== Glycine max Kunitz-type trypsin inhibitor KTI2 (KTI2) ==

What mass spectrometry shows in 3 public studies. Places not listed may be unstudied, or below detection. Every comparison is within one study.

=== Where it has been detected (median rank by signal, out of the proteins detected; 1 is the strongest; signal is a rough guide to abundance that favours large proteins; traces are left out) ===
- alternative protein food; rank 120 of 4300 (1 study)
- tempeh (microbial community with Glycine max); rank 120 of 1100 (1 study)
- soy milk; rank 65 of 160 (1 study)
- tofu; rank 230 of 1300 (1 study)
- miso (microbial community with Glycine max); rank 630 of 1200 (1 study)